Large ribosomal subunit protein uL18 (MGAL_10B016514), Mytilus galloprovincialis

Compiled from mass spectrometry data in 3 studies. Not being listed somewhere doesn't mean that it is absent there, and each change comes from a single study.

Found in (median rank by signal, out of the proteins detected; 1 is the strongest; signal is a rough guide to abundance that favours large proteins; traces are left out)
• hemocytes: rank 120 of 1100 (1 study)
• gill: rank 230 of 3600 (1 study)
• oocytes: rank 210 of 2700 (1 study)